Hepatocyte growth factor-regulated tyrosine kinase substrate (HGS), Sus scrofa

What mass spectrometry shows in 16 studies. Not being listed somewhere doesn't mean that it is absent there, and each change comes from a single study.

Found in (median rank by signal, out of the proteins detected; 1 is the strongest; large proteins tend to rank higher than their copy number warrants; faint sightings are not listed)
- lung  #660 of 4600 (1 study)
- lung lower lobe  #600 of 3200 (1 study)
- lung upper lobe  #620 of 2900 (1 study)
- cerebral cortex  #1200 of 4600 (1 study)
- caudate nucleus  #1400 of 5100 (1 study)
- endometrium  #1400 of 5100 (1 study)
- pancreas  #1800 of 6500 (2 studies, 1400 to 2300)
- stomach fundus  #1200 of 2400 (1 study)
- liver  #1900 of 5600 (1 study)
- pituitary gland  #2000 of 6400 (1 study)
- anterior pituitary cells  #2000 of 6400 (1 study)
- lung  #1800 of 4200 (2 studies, 1300 to 2300)
- pancreatic ductal organoids  #2600 of 8300 (1 study)
- kidney  #1700 of 3300 (1 study)
- proximal colon  #1900 of 3500 (1 study)
- longissimus dorsi muscle  #2300 of 5100 (1 study)
- skeletal muscle  #2100 of 3000 (1 study)

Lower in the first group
- 6 months vs 0 months old, large-body Lijiang pigs — longissimus dorsi muscle of large-body Lijiang pigs — 1.7x (n=3)